**Saccharomyces cerevisiae Non-structural maintenance of chromosome element 4 (NSE4)**

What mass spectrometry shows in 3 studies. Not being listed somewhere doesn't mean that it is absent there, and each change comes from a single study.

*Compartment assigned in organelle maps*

  nucleus [yeast cells]

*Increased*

  2 ug/ml tunicamycin (3 h) vs untreated [whole-cell homogenate of Saccharomyces cerevisiae (strain SSY122) cells grown in SCD medium]: quantified only in tunicamycin (n=3)

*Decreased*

  2 h glycerol at 37°C vs glucose, wild type [Saccharomyces cerevisiae BY4741 cells]: 1.6-fold (n=4)
  desiccated and rehydrated soluble fraction vs total lysate [clarified lysate of Saccharomyces cerevisiae BY4742 cells from log-phase culture]: 1.6-fold (n=3)